## Lipophilic metabolites of field-collected Thesium chinense haustoria by GC-TOF-MS

Haustoria are the organs through which the root parasite Thesium chinense penetrates host roots and draws water and nutrients; they are thought to develop using machinery related to lateral root formation. Haustoria were cut by hand from plants collected with their hosts in a natural riverside habitat. The lipophilic phase of a chloroform–methanol–water extract was profiled by GC-TOF-MS.

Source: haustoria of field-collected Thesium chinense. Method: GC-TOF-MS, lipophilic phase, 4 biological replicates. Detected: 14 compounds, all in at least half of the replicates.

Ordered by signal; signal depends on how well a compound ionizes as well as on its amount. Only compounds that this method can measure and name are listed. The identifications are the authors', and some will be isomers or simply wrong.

Rank,Molecule
1,Stearic acid
2,Palmitic acid
3,Stigmasterol
4,Phosphoric acid
5,Cholesterol
6,beta-Sitosterol
7,Behenic acid
8,Lactic acid
9,alpha-Linolenic acid
10,Glycerol 3-phosphate
11,myo-Inositol 1-phosphate
12,2-Hydroxypyridine
13,Linoleic acid
14,Phytol

Stearic and palmitic acid dominate, with stigmasterol, cholesterol and beta-sitosterol as the main sterols. Behenic acid, a C22 very long chain fatty acid, ranks among the more prominent compounds. Because haustoria grow into host roots, some host tissue may be included in the samples.